Arid4b, AT-rich interaction domain 4B in Rattus norvegicus [A0A0G2JVS0]

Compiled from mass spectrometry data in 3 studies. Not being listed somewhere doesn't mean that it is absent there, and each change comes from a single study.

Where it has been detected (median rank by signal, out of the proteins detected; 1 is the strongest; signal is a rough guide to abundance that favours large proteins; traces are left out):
- R28 cells  #2300 of 4200 (1 study)
- heart primordium  #3600 of 7200 (1 study)
- INS-1E cells  #4600 of 10000 (1 study)
- primitive heart tube  #4200 of 7100 (1 study)

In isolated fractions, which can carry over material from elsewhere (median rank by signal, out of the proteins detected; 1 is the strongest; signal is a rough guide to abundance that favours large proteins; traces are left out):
- INS-1E cells, nucleus  #2200 of 9300 (1 study)
- INS-1E cells, membranes  #2800 of 9300 (1 study)

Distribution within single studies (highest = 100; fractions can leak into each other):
- fractions of INS-1E cells: nucleus 100, membranes 56, whole 25, cytoplasm 9

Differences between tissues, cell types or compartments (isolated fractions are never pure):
- cytoplasm vs total lysate [Rattus norvegicus INS-1E cells]: 4.2x lower (n=3)
- membrane fraction vs total lysate [Rattus norvegicus INS-1E cells]: 1.8x higher (n=3)
- nucleus vs total lysate [Rattus norvegicus INS-1E cells]: 3.7x higher (n=3)